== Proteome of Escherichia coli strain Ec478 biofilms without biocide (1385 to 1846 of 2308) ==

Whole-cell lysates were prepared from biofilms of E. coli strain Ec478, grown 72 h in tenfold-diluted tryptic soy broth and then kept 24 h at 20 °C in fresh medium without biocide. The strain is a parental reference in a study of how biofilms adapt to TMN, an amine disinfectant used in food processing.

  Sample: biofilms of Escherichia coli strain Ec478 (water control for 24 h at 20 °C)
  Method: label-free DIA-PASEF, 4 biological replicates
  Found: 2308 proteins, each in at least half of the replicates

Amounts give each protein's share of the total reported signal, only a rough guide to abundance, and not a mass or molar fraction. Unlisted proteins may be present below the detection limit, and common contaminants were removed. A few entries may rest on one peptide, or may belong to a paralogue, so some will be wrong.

  DNA-cytosine methyltransferase (dcm): 63 ppm
  Glutamate racemase (murI): 63 ppm
  [Ribosomal protein uS5]-alanine N-acetyltransferase (rimJ): 63 ppm
  1,4-dihydroxy-2-naphthoyl-CoA hydrolase (menI): 62 ppm
  Uncharacterized protein YhiI (yhiI): 62 ppm
  Protein AsmA (asmA): 62 ppm
  Long-chain acyl-CoA thioesterase FadM (fadM): 62 ppm
  High frequency lysogenization protein HflD (hflD): 62 ppm
  Glutamate/aspartate import permease protein GltK (gltK): 62 ppm, found in 3 of 4
  Uncharacterized protein YicS (yicS): 62 ppm
  Probable L,D-transpeptidase YcbB (ycbB): 62 ppm
  Putative acyl-CoA thioester hydrolase YbhC (ybhC): 61 ppm
  Aminodeoxychorismate lyase (pabC): 61 ppm
  D-alanyl-D-alanine dipeptidase (ddpX): 61 ppm
  Anti-sigma-E factor RseA (rseA): 61 ppm
  Glycogen debranching enzyme (glgX): 61 ppm
  NADPH-dependent ferric-chelate reductase (yqjH): 61 ppm
  Endonuclease III (nth): 61 ppm
  Uncharacterized protein YibL (yibL): 61 ppm
  2-C-methyl-D-erythritol 4-phosphate cytidylyltransferase (ispD): 61 ppm
  Lipopolysaccharide export system permease protein LptF (lptF): 60 ppm
  Isocitrate dehydrogenase kinase/phosphatase (aceK): 60 ppm
  dTTP/UTP pyrophosphatase (yhdE): 60 ppm
  Probable iron export ATP-binding protein FetA (fetA): 60 ppm
  5-oxoprolinase subunit C (pxpC): 60 ppm
  Putative transport protein YbjL (ybjL): 60 ppm
  UDP-N-acetylglucosamine 2-epimerase (wecB): 60 ppm
  Uncharacterized protein YbjS (ybjS): 60 ppm
  Probable ABC transporter periplasmic-binding protein SapA (sapA): 60 ppm
  5-amino-6-(5-phospho-D-ribitylamino)uracil phosphatase YbjI (ybjI): 60 ppm
  Aerobic C4-dicarboxylate transport protein (dctA): 60 ppm
  Citrate lyase alpha chain (citF): 60 ppm
  Uncharacterized protein YicN (yicN): 60 ppm
  Uncharacterized serine protease YdgD (ydgD): 60 ppm
  Nucleoid-associated protein YejK (yejK): 59 ppm
  Uracil-DNA glycosylase (ung): 59 ppm
  Sulfate/thiosulfate import ATP-binding protein CysA (cysA): 59 ppm
  DNA repair protein RadA (radA): 59 ppm
  Selenocysteine-specific elongation factor (selB): 59 ppm
  Phosphoethanolamine transferase EptA (eptA): 59 ppm
  Ribosomal RNA small subunit methyltransferase I (rsmI): 58 ppm
  DNA-binding transcriptional repressor RacR (racR): 58 ppm
  Probable nitrate reductase molybdenum cofactor assembly chaperone NarW (narW): 58 ppm
  Probable pyridine nucleotide-disulfide oxidoreductase RclA (rclA): 58 ppm
  Psp operon transcriptional activator (pspF): 58 ppm
  Serine endoprotease DegS (degS): 58 ppm
  Esterase YpfH (ypfH): 58 ppm
  Hydrogenase 2 maturation protease (hybD): 58 ppm
  tRNA (cytidine(34)-2'-O)-methyltransferase (trmL): 58 ppm
  DNA gyrase inhibitor YacG (yacG): 58 ppm
  Hydrogenase-1 operon protein HyaE (hyaE): 57 ppm
  Protein PhoH (phoH): 57 ppm
  Glycine betaine uptake system ATP-binding protein YehX (yehX): 57 ppm
  Uncharacterized protein YaeR (yaeR): 57 ppm, found in 3 of 4
  Murein tetrapeptide carboxypeptidase (ldcA): 57 ppm
  UDP-N-acetyl-D-mannosamine dehydrogenase (wecC): 57 ppm
  Exodeoxyribonuclease I (sbcB): 57 ppm
  Dihydroneopterin triphosphate diphosphatase (nudB): 57 ppm
  Hydrogenase-2 operon protein HybA (hybA): 57 ppm
  Lactose operon repressor (lacI): 57 ppm
  Replicative DNA helicase DnaB (dnaB): 57 ppm
  Flagellar hook-associated protein 3 (flgL): 57 ppm
  7-cyano-7-deazaguanine synthase (queC): 57 ppm
  UvrABC system protein C (uvrC): 57 ppm
  5-keto-4-deoxy-D-glucarate aldolase (garL): 56 ppm
  Uncharacterized oxidoreductase YohF (yohF): 56 ppm
  Anaerobic glycerol-3-phosphate dehydrogenase subunit B (glpB): 56 ppm
  Cystathionine gamma-synthase (metB): 56 ppm
  Uncharacterized protein YcjY (ycjY): 56 ppm
  Protein GlcG (glcG): 56 ppm
  PFL-like enzyme TdcE (tdcE): 56 ppm
  Sulfate adenylyltransferase subunit 1 (cysN): 56 ppm
  tRNA threonylcarbamoyladenosine biosynthesis protein TsaB (tsaB): 56 ppm
  Ubiquinone biosynthesis accessory factor UbiK (ubiK): 56 ppm
  Peptide transporter CstA (cstA): 56 ppm
  Uncharacterized protein YiiQ (yiiQ): 56 ppm
  Probable protein kinase UbiB (ubiB): 55 ppm
  3-isopropylmalate dehydratase large subunit (leuC): 55 ppm
  Glutathione/L-cysteine transport system ATP-binding/permease protein CydC (cydC): 55 ppm
  Membrane-bound lytic murein transglycosylase A (mltA): 55 ppm
  Putative carbamoyltransferase YgeW (ygeW): 55 ppm
  HTH-type transcriptional repressor AllR (allR): 55 ppm, found in 3 of 4
  Acetyltransferase YpeA (ypeA): 54 ppm
  NAD-dependent protein deacylase (cobB): 54 ppm
  L-threonine dehydratase biosynthetic IlvA (ilvA): 54 ppm
  dTDP-glucose 4,6-dehydratase 1 (rfbB): 54 ppm
  3-deoxy-D-manno-octulosonate 8-phosphate phosphatase KdsC (kdsC): 54 ppm, found in 3 of 4
  Histidine biosynthesis bifunctional protein HisIE (hisI): 54 ppm
  Protein YnjB (ynjB): 54 ppm
  Acetolactate synthase isozyme 3 large subunit (ilvI): 54 ppm
  Uncharacterized protein YdhS (ydhS): 54 ppm
  UPF0178 protein YaiI (yaiI): 54 ppm
  Molybdopterin synthase sulfur carrier subunit (moaD): 54 ppm
  Cystathionine beta-lyase MetC (metC): 53 ppm
  Transcriptional repressor IclR (iclR): 53 ppm
  Glycerophosphodiester phosphodiesterase, cytoplasmic (ugpQ): 53 ppm
  Probable anaerobic dimethyl sulfoxide reductase chain YnfG (ynfG): 53 ppm
  Uncharacterized lipoprotein YeaY (yeaY): 53 ppm
  4-alpha-glucanotransferase (malQ): 53 ppm
  Putative glutamine amidotransferase YafJ (yafJ): 53 ppm
  Uncharacterized protein YhhA (yhhA): 53 ppm
  DNA translocase FtsK (ftsK): 53 ppm
  PKHD-type hydroxylase YbiX (ybiX): 53 ppm
  Oxygen-insensitive NADPH nitroreductase (nfsA): 53 ppm
  tRNA-dihydrouridine(20/20a) synthase (dusA): 53 ppm
  Protease 4 (sppA): 52 ppm
  Acyl-CoA thioester hydrolase YciA (yciA): 52 ppm
  Succinate dehydrogenase hydrophobic membrane anchor subunit (sdhD): 52 ppm
  3-ketoacyl-CoA thiolase FadA (fadA): 52 ppm
  Deoxyguanosinetriphosphate triphosphohydrolase (dgt): 52 ppm
  Sensory histidine kinase/phosphatase NtrB (glnL): 52 ppm
  Uncharacterized protein YeaO (yeaO): 52 ppm
  Dipeptide and tripeptide permease A (dtpA): 51 ppm
  Penicillin-binding protein activator LpoB (lpoB): 51 ppm, found in 3 of 4
  Thioredoxin 2 (trxC): 51 ppm
  Glutamate/aspartate import permease protein GltJ (gltJ): 51 ppm
  Uncharacterized protein YcbJ (ycbJ): 51 ppm
  DNA helicase II (uvrD): 51 ppm
  Chorismate pyruvate-lyase (ubiC): 51 ppm
  Histidine/lysine/arginine/ornithine transport ATP-binding protein HisP (hisP): 51 ppm
  Cellulose biosynthesis protein BcsG (bcsG): 50 ppm
  Formate hydrogenlyase subunit 7 (hycG): 50 ppm
  RecBCD enzyme subunit RecD (recD): 50 ppm
  DNA polymerase III subunit delta (holA): 50 ppm
  D-xylose-binding periplasmic protein (xylF): 50 ppm
  Intermembrane phospholipid transporter YhdP (yhdP): 50 ppm
  Pyridoxine/pyridoxamine 5'-phosphate oxidase (pdxH): 50 ppm
  Protein-methionine-sulfoxide reductase catalytic subunit MsrP (msrP): 50 ppm
  3-deoxy-D-manno-octulosonic acid transferase (waaA): 50 ppm
  Inner membrane protein YejM (yejM): 50 ppm
  Glutaminase 2 (glsA2): 50 ppm
  Esterase FrsA (frsA): 50 ppm
  Bifunctional protein Aas (aas): 50 ppm
  tRNA (guanosine(18)-2'-O)-methyltransferase (trmH): 50 ppm
  Phosphoethanolamine transferase EptC (eptC): 49 ppm
  Uncharacterized protein YfiL (yfiL): 49 ppm
  C4-dicarboxylic acid transporter DauA (dauA): 49 ppm
  3',5'-cyclic adenosine monophosphate phosphodiesterase CpdA (cpdA): 49 ppm
  Uncharacterized protein YodC (yodC): 49 ppm
  Citrate lyase acyl carrier protein (citD): 49 ppm
  Formate hydrogenlyase regulatory protein HycA (hycA): 49 ppm
  NADPH:quinone oxidoreductase MdaB (mdaB): 49 ppm
  Hydrogenase-1 operon protein HyaF (hyaF): 49 ppm
  Lipophilic envelope-spanning tunnel protein B (letB): 48 ppm
  Protein YdeJ (ydeJ): 48 ppm
  Hydrogenase maturation factor HypA (hypA): 48 ppm
  Citrate lyase subunit beta (citE): 48 ppm
  Formamidopyrimidine-DNA glycosylase (mutM): 48 ppm
  dCTP deaminase (dcd): 48 ppm
  Oxygen-independent coproporphyrinogen III oxidase (hemN): 48 ppm
  Transcription elongation factor GreB (greB): 48 ppm
  Uncharacterized protein YebG (yebG): 48 ppm
  Lipoprotein NlpE (nlpE): 48 ppm
  Chitooligosaccharide deacetylase ChbG (chbG): 47 ppm
  Trehalose-6-phosphate phosphatase (otsB): 47 ppm
  Probable cyclic di-GMP phosphodiesterase PdeK (pdeK): 47 ppm
  Cardiolipin synthase A (clsA): 47 ppm
  Ribose operon repressor (rbsR): 47 ppm
  Curli production assembly/transport component CsgF (csgF): 47 ppm
  2-hydroxy-3-oxopropionate reductase (garR): 47 ppm
  Chromosome partition protein MukF (mukF): 47 ppm
  Beta-lactamase (ampC): 47 ppm
  Protein YffB (yffB): 47 ppm
  HTH-type transcriptional regulator GadW (gadW): 47 ppm
  Diacylglycerol kinase (dgkA): 47 ppm
  Cyclopropane-fatty-acyl-phospholipid synthase (cfa): 46 ppm
  Putative Lon protease homolog (ycbZ): 46 ppm
  Uncharacterized ferredoxin-like protein YdhX (ydhX): 46 ppm
  N-acetylglucosamine-6-phosphate deacetylase (nagA): 46 ppm
  Lipoprotein 28 (nlpA): 46 ppm
  Transcriptional activator CadC (cadC): 46 ppm
  N-acetylmuramic acid 6-phosphate etherase (murQ): 46 ppm
  tRNA pseudouridine synthase A (truA): 46 ppm
  Lipopolysaccharide assembly protein B (lapB): 46 ppm
  Uncharacterized protein YbdF (ybdF): 45 ppm
  Inner membrane protein YedI (yedI): 45 ppm
  DNA mismatch repair protein MutL (mutL): 45 ppm
  tRNA 5-carboxymethoxyuridine methyltransferase (cmoM): 45 ppm
  Nicotinate phosphoribosyltransferase (pncB): 45 ppm
  Phage shock protein C (pspC): 45 ppm
  Ecotin (eco): 45 ppm
  Ureidoglycolate lyase (allA): 45 ppm
  Sulfate adenylyltransferase subunit 2 (cysD): 45 ppm
  Biopolymer transport protein ExbB (exbB): 45 ppm
  Quinone oxidoreductase 2 (qorB): 45 ppm
  Catabolite repressor/activator (cra): 45 ppm
  Glycerol-3-phosphate transporter (glpT): 44 ppm, found in 3 of 4
  Antitoxin PrlF (prlF): 44 ppm
  HTH-type transcriptional regulator ZntR (zntR): 44 ppm
  Lactaldehyde reductase (fucO): 44 ppm
  Uncharacterized protein YobH (yobH): 44 ppm
  Ribosome rescue factor SmrB (smrB): 44 ppm
  Pyridoxal phosphate phosphatase YigL (yigL): 44 ppm
  Medium/long-chain acyl-CoA thioesterase YigI (yigI): 44 ppm
  Glyoxylate/hydroxypyruvate reductase A (ghrA): 44 ppm
  Transcriptional regulatory protein QseB (qseB): 44 ppm
  Glucans biosynthesis glucosyltransferase H (mdoH): 44 ppm
  Acid stress protein IbaG (ibaG): 44 ppm
  Protein-L-isoaspartate O-methyltransferase (pcm): 44 ppm
  Phospholipase A1 (pldA): 44 ppm
  Nitrate/nitrite sensor protein NarX (narX): 44 ppm
  Release factor glutamine methyltransferase (prmC): 44 ppm
  Vitamin B12-binding protein (btuF): 43 ppm
  Fertility inhibition protein (finO): 43 ppm, found in 3 of 4
  Cell division protein FtsP (ftsP): 43 ppm
  Uncharacterized HTH-type transcriptional regulator YeiE (yeiE): 43 ppm
  Uncharacterized zinc-type alcohol dehydrogenase-like protein YbdR (ybdR): 43 ppm
  Pyridoxal phosphate homeostasis protein (yggS): 43 ppm
  Esterase YjfP (yjfP): 43 ppm
  Molybdenum cofactor guanylyltransferase (mobA): 43 ppm
  Stress response kinase A (srkA): 43 ppm
  Glycolate oxidase subunit GlcE (glcE): 42 ppm
  5'-3' exoribonuclease Rnm (rnm): 42 ppm
  Uroporphyrinogen-III synthase (hemD): 42 ppm
  Uncharacterized HTH-type transcriptional regulator YnfL (ynfL): 42 ppm
  Putrescine export system ATP-binding protein SapD (sapD): 42 ppm
  Protein FdhE (fdhE): 42 ppm
  4-aminobutyrate aminotransferase PuuE (puuE): 41 ppm
  Uncharacterized protein YbjD (ybjD): 41 ppm
  Iron(3+)-hydroxamate import ATP-binding protein FhuC (fhuC): 41 ppm
  Ribose import ATP-binding protein RbsA (rbsA): 41 ppm
  Transcriptional regulatory protein BtsR (btsR): 41 ppm
  Fatty acid oxidation complex subunit alpha (fadJ): 41 ppm
  2-oxo-tetronate isomerase (otnI): 41 ppm
  Uncharacterized ABC transporter ATP-binding protein YbbA (ybbA): 41 ppm
  Regulatory ATPase RavA (ravA): 41 ppm
  Uncharacterized HTH-type transcriptional regulator YeeY (yeeY): 41 ppm
  Putative dimethyl sulfoxide reductase chain YnfE (ynfE): 40 ppm
  D-alanyl-D-alanine carboxypeptidase DacB (dacB): 40 ppm
  Ethanolamine ammonia-lyase large subunit (eutB): 40 ppm
  NAD-capped RNA hydrolase NudC (nudC): 40 ppm
  Transcriptional repressor MprA (mprA): 40 ppm
  Leucine-specific-binding protein (livK): 40 ppm
  Uncharacterized HTH-type transcriptional regulator YijO (yijO): 40 ppm
  Flavohemoprotein (hmp): 40 ppm
  Sensor histidine kinase RcsC (rcsC): 40 ppm
  8-oxo-dGTP diphosphatase (mutT): 40 ppm
  Translocation and assembly module subunit TamA (tamA): 39 ppm
  Coenzyme A biosynthesis bifunctional protein CoaBC (coaBC): 39 ppm
  Protein AroM (aroM): 39 ppm
  tRNA dimethylallyltransferase (miaA): 39 ppm
  Glycine cleavage system transcriptional activator (gcvA): 39 ppm
  Valine--pyruvate aminotransferase (avtA): 39 ppm
  Putative D-alanyl-D-alanine carboxypeptidase (yfeW): 39 ppm
  Flavodoxin/ferredoxin--NADP reductase (fpr): 39 ppm
  Aminoalkylphosphonate N-acetyltransferase (phnO): 39 ppm
  Uncharacterized protein YibT (yibT): 39 ppm
  Gamma-glutamyl-gamma-aminobutyrate hydrolase PuuD (puuD): 39 ppm
  Glutathione/L-cysteine transport system ATP-binding/permease protein CydD (cydD): 39 ppm
  Minor curlin subunit (csgB): 38 ppm
  Sulfoquinovose isomerase (yihS): 38 ppm
  Deoxyribose operon repressor (deoR): 38 ppm
  HTH-type transcriptional regulator EbgR (ebgR): 38 ppm
  Lipid A biosynthesis palmitoleoyltransferase (lpxP): 38 ppm
  Glycolate oxidase subunit GlcD (glcD): 38 ppm
  Galactose/methyl galactoside import permease protein MglC (mglC): 38 ppm
  tRNA-dihydrouridine(16) synthase (dusC): 38 ppm
  23S rRNA (guanine(745)-N(1))-methyltransferase (rlmA): 38 ppm
  Trp operon repressor (trpR): 38 ppm
  UPF0125 protein RatB (ratB): 38 ppm
  Flagellar motor switch protein FliM (fliM): 38 ppm
  Maltose/maltodextrin transport system permease protein MalF (malF): 38 ppm
  Macrodomain Ter protein (matP): 38 ppm
  Murein hydrolase activator EnvC (envC): 38 ppm
  Probable 4-deoxy-4-formamido-L-arabinose-phosphoundecaprenol deformylase ArnD (arnD): 38 ppm
  Intermembrane phospholipid transport system binding protein MlaB (mlaB): 37 ppm
  Phosphate-specific transport system accessory protein PhoU (phoU): 37 ppm
  Uncharacterized Na(+)/H(+) exchanger YjcE (yjcE): 37 ppm
  Cellulose biosynthesis protein BcsF (bcsF): 37 ppm, found in 3 of 4
  Uncharacterized protein YjjA (yjjA): 37 ppm
  2,4-dienoyl-CoA reductase [(2E)-enoyl-CoA-producing] (fadH): 37 ppm
  Argininosuccinate lyase (argH): 37 ppm
  Uncharacterized protein YnjA (ynjA): 37 ppm
  Uncharacterized protein YfgD (yfgD): 37 ppm
  Uncharacterized HTH-type transcriptional regulator YciT (yciT): 37 ppm
  Apolipoprotein N-acyltransferase (lnt): 37 ppm
  Lipopolysaccharide core heptose(II)-phosphate phosphatase (ais): 36 ppm
  Uncharacterized protein YjhP (yjhP): 36 ppm
  Ubiquinone biosynthesis O-methyltransferase (ubiG): 36 ppm, found in 3 of 4
  Co-chaperone protein HscB (hscB): 36 ppm
  UPF0294 protein YafD (yafD): 36 ppm
  Protein HtrL (htrL): 36 ppm
  Small-conductance mechanosensitive channel (mscS): 36 ppm
  Xylulose kinase (xylB): 36 ppm
  Hydroxypyruvate isomerase (hyi): 36 ppm
  Regulator of RpoS (rssB): 36 ppm
  Cysteine desulfurase CsdA (csdA): 36 ppm
  Ribonuclease HI (rnhA): 36 ppm
  Small ribosomal subunit protein uS17 (rpsQ): 36 ppm
  UPF0053 inner membrane protein YfjD (yfjD): 35 ppm
  DNA-3-methyladenine glycosylase 2 (alkA): 35 ppm
  Glycosyl hydrolase DigH (digH): 35 ppm
  DNA polymerase III subunit alpha (dnaE): 35 ppm
  GDP-mannose pyrophosphatase (nudK): 35 ppm
  N-acetylmannosamine kinase (nanK): 35 ppm
  Uncharacterized protein YbhP (ybhP): 35 ppm
  ATP-dependent DNA helicase YoaA (yoaA): 35 ppm
  tRNA U34 carboxymethyltransferase (cmoB): 35 ppm
  Methyl-accepting chemotaxis protein II (tar): 35 ppm
  Diaminopropionate ammonia-lyase (ygeX): 35 ppm
  Protein TonB (tonB): 35 ppm
  Probable diguanylate cyclase DgcJ (dgcJ): 35 ppm
  Multifunctional Ser/Thr-tRNA deacylase ProXp-y (proXp-y): 35 ppm
  Probable lipoprotein YiaD (yiaD): 35 ppm
  Enterobactin synthase component F (entF): 35 ppm
  HTH-type transcriptional activator AaeR (aaeR): 35 ppm
  Ascorbate-specific PTS system EIIB component (ulaB): 35 ppm
  Endonuclease V (nfi): 35 ppm
  Ribonuclease I (rna): 35 ppm
  Guanine/hypoxanthine permease GhxP (ghxP): 35 ppm
  Translocation and assembly module subunit TamB (tamB): 35 ppm
  Peptidoglycan D,D-transpeptidase MrdA (mrdA): 35 ppm
  Enterobactin synthase component B (entB): 34 ppm
  Cardiolipin synthase B (clsB): 34 ppm
  Phosphoglycerol transferase I (mdoB): 34 ppm
  DNA-binding transcriptional repressor Mlc (mlc): 34 ppm
  Sensor histidine kinase EnvZ (envZ): 34 ppm
  Anhydro-N-acetylmuramic acid kinase (anmK): 34 ppm
  S-adenosylmethionine:tRNA ribosyltransferase-isomerase (queA): 34 ppm
  Nicotinamide-nucleotide amidohydrolase PncC (pncC): 34 ppm
  Inner membrane protein YlaC (ylaC): 34 ppm
  2-dehydropantoate 2-reductase (panE): 34 ppm
  Arylamine N-acetyltransferase (nhoA): 33 ppm
  Oxygen-dependent coproporphyrinogen-III oxidase (hemF): 33 ppm
  Zinc/cadmium/lead-transporting P-type ATPase (zntA): 33 ppm
  HTH-type transcriptional regulator IlvY (ilvY): 33 ppm
  Nucleoside triphosphate pyrophosphohydrolase (mazG): 33 ppm
  Uncharacterized protein YjjU (yjjU): 33 ppm
  Phosphatidylglycerophosphatase C (pgpC): 33 ppm
  Ferrienterobactin receptor (fepA): 33 ppm
  Colicin I receptor (cirA): 33 ppm
  Uncharacterized protein YcfL (ycfL): 33 ppm
  Cyclic di-GMP phosphodiesterase PdeL (pdeL): 33 ppm
  HTH-type transcriptional repressor NanR (nanR): 33 ppm
  Anaerobic ribonucleoside-triphosphate reductase (nrdD): 33 ppm
  Ion-translocating oxidoreductase complex subunit G (rsxG): 33 ppm
  Molybdopterin-guanine dinucleotide biosynthesis adapter protein (mobB): 32 ppm
  Oligopeptide transport system permease protein OppB (oppB): 32 ppm, found in 3 of 4
  Penicillin-insensitive murein endopeptidase (mepA): 32 ppm
  UPF0283 membrane protein YcjF (ycjF): 32 ppm
  Bifunctional ligase/repressor BirA (birA): 32 ppm
  Acetylglutamate kinase (argB): 32 ppm
  Arabinose 5-phosphate isomerase KdsD (kdsD): 32 ppm
  tRNA threonylcarbamoyladenosine dehydratase (tcdA): 32 ppm
  NADH-quinone oxidoreductase subunit N (nuoN): 32 ppm
  Galactonate operon transcriptional repressor (dgoR): 32 ppm, found in 3 of 4
  Uncharacterized protein YejA (yejA): 32 ppm
  Toxin-antitoxin biofilm protein TabA (tabA): 32 ppm
  Protein YmcF (ymcF): 32 ppm
  Sec-independent protein translocase protein TatE (tatE): 31 ppm, found in 3 of 4
  Protein SseB (sseB): 31 ppm
  Biotin sulfoxide reductase (bisC): 31 ppm
  Guanosine-inosine kinase (gsk): 31 ppm
  Formate hydrogenlyase subunit 2 (hycB): 31 ppm
  5,10-methylenetetrahydrofolate reductase (metF): 31 ppm
  L-aspartate oxidase (nadB): 31 ppm
  tRNA 2-selenouridine synthase (selU): 31 ppm
  Methionine import ATP-binding protein MetN (metN): 31 ppm
  Probable diguanylate cyclase DgcQ (dgcQ): 31 ppm
  Ribosome association toxin RatA (ratA): 31 ppm
  Ethanolamine ammonia-lyase small subunit (eutC): 31 ppm
  Uncharacterized lipoprotein YajI (yajI): 31 ppm
  Uncharacterized protein YbcH (ybcH): 31 ppm
  Undecaprenyl phosphate-alpha-4-amino-4-deoxy-L-arabinose arabinosyl transferase (arnT): 30 ppm
  ATP synthase subunit c (atpE): 30 ppm, found in 2 of 4
  Antitoxin DinJ (dinJ): 30 ppm
  HTH-type transcriptional regulator HexR (hexR): 30 ppm
  UPF0162 protein YchA (ychA): 30 ppm
  UPF0260 protein YcgN (ycgN): 30 ppm
  Arsenate reductase (arsC): 30 ppm
  Holliday junction branch migration complex subunit RuvB (ruvB): 30 ppm
  Transcriptional repressor FrmR (frmR): 30 ppm
  Transcriptional regulatory protein GlrR (glrR): 30 ppm
  Diguanylate cyclase DgcM (dgcM): 30 ppm, found in 3 of 4
  Lipid A 1-diphosphate synthase (lpxT): 30 ppm
  tRNA pseudouridine synthase C (truC): 30 ppm
  Ribosomal RNA large subunit methyltransferase F (rlmF): 29 ppm
  2-isopropylmalate synthase (leuA): 29 ppm
  Peptidoglycan D,D-transpeptidase FtsI (ftsI): 29 ppm
  Ribonucleoside-diphosphate reductase 2 subunit beta (nrdF): 29 ppm
  Protein SanA (sanA): 29 ppm
  Interstrand DNA cross-link repair glycosylase (ycaQ): 29 ppm
  UPF0352 protein YejL (yejL): 29 ppm
  Putrescine export system ATP-binding protein SapF (sapF): 29 ppm
  RecBCD enzyme subunit RecB (recB): 29 ppm
  Sensor protein PhoQ (phoQ): 29 ppm
  Ribonuclease T (rnt): 28 ppm
  tRNA uridine(34) hydroxylase (trhO): 28 ppm
  Formate dehydrogenase, cytochrome b556(fdo) subunit (fdoI): 28 ppm
  HTH-type transcriptional regulator UidR (uidR): 28 ppm
  Protein TusC (tusC): 28 ppm
  Omega-amidase YafV (yafV): 28 ppm
  Acyl-CoA thioester hydrolase YbgC (ybgC): 28 ppm
  Putative monooxygenase YdhR (ydhR): 28 ppm
  5-oxoprolinase subunit A (pxpA): 28 ppm
  [Ribosomal protein bS18]-alanine N-acetyltransferase (rimI): 28 ppm
  Mechanosensitive channel MscK (mscK): 28 ppm
  Uncharacterized HTH-type transcriptional regulator YdcI (ydcI): 28 ppm
  DNA replication terminus site-binding protein (tus): 28 ppm
  Ribosomal RNA dihydrouridine synthase (rdsA): 28 ppm
  N-acetyl-gamma-glutamyl-phosphate reductase (argC): 28 ppm
  Uncharacterized HTH-type transcriptional regulator YihL (yihL): 28 ppm
  1-deoxy-D-xylulose 5-phosphate reductoisomerase (dxr): 28 ppm
  Lipoprotein-releasing system transmembrane protein LolE (lolE): 28 ppm
  Phospho-N-acetylmuramoyl-pentapeptide-transferase (mraY): 27 ppm, found in 3 of 4
  Inner membrane protein YccS (yccS): 27 ppm, found in 3 of 4
  Uncharacterized protein YigA (yigA): 27 ppm
  Cellulose synthase catalytic subunit [UDP-forming] (bcsA): 27 ppm
  DNA helicase IV (helD): 27 ppm
  Protein nucleotidyltransferase SelO (selO): 27 ppm
  ABC transporter ATP-binding protein ModF (modF): 27 ppm
  Signal transduction histidine-protein kinase BarA (barA): 27 ppm
  UPF0257 lipoprotein YnfC (ynfC): 27 ppm
  Uncharacterized protein YcbX (ycbX): 27 ppm
  HTH-type transcriptional regulator GalS (galS): 27 ppm
  Putative carboxymethylenebutenolidase (ysgA): 27 ppm, found in 3 of 4
  HTH-type transcriptional dual regulator CecR (cecR): 27 ppm
  Glucarate dehydratase (gudD): 27 ppm
  Sensor protein QseC (qseC): 27 ppm
  Aldehyde oxidoreductase FAD-binding subunit PaoB (paoB): 27 ppm
  Glycine cleavage system transcriptional repressor (gcvR): 27 ppm
  Flagellar L-ring protein (flgH): 27 ppm
  Uncharacterized protein YidQ (yidQ): 26 ppm
  Uncharacterized protein YmjA (ymjA): 26 ppm
  Flap endonuclease Xni (ygdG): 26 ppm
  Thymidine kinase (tdk): 26 ppm
  Uncharacterized protein YgfM (ygfM): 26 ppm
  Uncharacterized protein YibQ (yibQ): 26 ppm
  Galactarate dehydratase (L-threo-forming) (garD): 26 ppm
  Zinc transport protein ZntB (zntB): 26 ppm
  Murein peptide amidase A (mpaA): 26 ppm, found in 3 of 4
  ATP-dependent Clp protease proteolytic subunit (clpP): 26 ppm
  Toxin YoeB (yoeB): 26 ppm
  Adenine DNA glycosylase (mutY): 26 ppm
  Uncharacterized protein YbjX (ybjX): 26 ppm
  Putative membrane protein IgaA homolog (yrfF): 26 ppm
  Aminodeoxychorismate synthase component 2 (pabA): 26 ppm
  H(+)/Cl(-) exchange transporter ClcA (clcA): 26 ppm
  Uncharacterized protein YdhJ (ydhJ): 25 ppm
  Transcriptional regulator MntR (mntR): 25 ppm
  Putative polysaccharide export protein GfcE (gfcE): 25 ppm
  Tyrosine-protein kinase etk (etk): 25 ppm
  HTH-type transcriptional repressor ComR (comR): 25 ppm
  Mannosyl-D-glycerate transport/metabolism system repressor MngR (mngR): 25 ppm
  Uncharacterized protein YbfE (ybfE): 25 ppm
  Inner membrane protein YbhL (ybhL): 25 ppm, found in 3 of 4
  Uncharacterized protein YihM (yihM): 25 ppm
  5'/3'-nucleotidase SurE (surE): 25 ppm
  4-hydroxythreonine-4-phosphate dehydrogenase (pdxA): 25 ppm
  Putative uric acid sigma-54-dependent transcriptional regulator UacR (uacR): 25 ppm
  Sensor protein BasS (basS): 25 ppm
  Heat shock protein HslJ (hslJ): 25 ppm, found in 3 of 4
  p-aminobenzoyl-glutamate hydrolase subunit A (abgA): 25 ppm
  Protein Syd (syd): 25 ppm
  23S rRNA (uracil(1939)-C(5))-methyltransferase RlmD (rlmD): 25 ppm
  Uncharacterized ABC transporter ATP-binding protein YnjD (ynjD): 25 ppm
  Putative L,D-transpeptidase YafK (yafK): 24 ppm
  Lysophospholipase L2 (pldB): 24 ppm
  Uncharacterized protein YecJ (yecJ): 24 ppm
  Endolytic murein transglycosylase (mltG): 24 ppm
  Hydroxycarboxylate dehydrogenase B (hcxB): 24 ppm, found in 2 of 4
  Sulfurtransferase TusE (tusE): 24 ppm